DOG2 – 2-deoxyglucose-6-phosphate phosphatase 2 in Saccharomyces cerevisiae [P38773]

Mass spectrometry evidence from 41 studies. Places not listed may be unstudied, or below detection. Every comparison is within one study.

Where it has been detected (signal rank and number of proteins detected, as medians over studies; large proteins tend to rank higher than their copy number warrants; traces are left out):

cultured cells [no. 1200 of 3500 (39 studies, middle half 920 to 1500)]

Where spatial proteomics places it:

cytosol [yeast cells]

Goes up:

tunicamycin (4 h) vs untreated — wild-type Saccharomyces cerevisiae cells grown in SCD medium — 7.3-fold (n=4)
tunicamycin (2 h) vs untreated — wild-type Saccharomyces cerevisiae cells grown in SCD medium — 2.3-fold (n=4)
rpn4 deletion vs wild type, both untreated — wild-type Saccharomyces cerevisiae cells grown in SCD medium — 2-fold (n=4)
tunicamycin (4 h) vs untreated, in rpn4 deletion cells — wild-type Saccharomyces cerevisiae cells grown in SCD medium — 2.9-fold (n=4)
2 h glycerol at 37°C vs glucose, wild type — Saccharomyces cerevisiae BY4741 cells — 2.2-fold (n=4)
desiccated and rehydrated soluble fraction vs total lysate — clarified lysate of Saccharomyces cerevisiae BY4742 cells from log-phase culture — 1.9-fold (n=3)
8 mM DTT (2 h) vs untreated — whole-cell homogenate of Saccharomyces cerevisiae (strain SSY122) cells grown in SCD medium — 7.3-fold (n=3)
2 ug/ml tunicamycin (3 h) vs untreated — whole-cell homogenate of Saccharomyces cerevisiae (strain SSY122) cells grown in SCD medium — 7.6-fold (n=3)
37 °C vs 23 °C in wild type — mitochondria isolated from Saccharomyces cerevisiae YPH499 cells — 3.6-fold (n=4)

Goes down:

nitrogen limitation (C/N 30) vs carbon limitation — Saccharomyces cerevisiae chemostat cultures at dilution rate 0.2 per hour — 1.8-fold (n=2)
nitrogen limitation (C/N 50) vs carbon limitation — Saccharomyces cerevisiae chemostat cultures at dilution rate 0.2 per hour — 2.4-fold (n=2)
12 °C vs 30 °C — Saccharomyces cerevisiae bioethanol strain Ethanol Red grown in anaerobic glucose-limited chemostats — 4.6-fold (n=3)
2 h recovery vs YPE growth, wild type — Saccharomyces cerevisiae cells — 1.6-fold (n=3)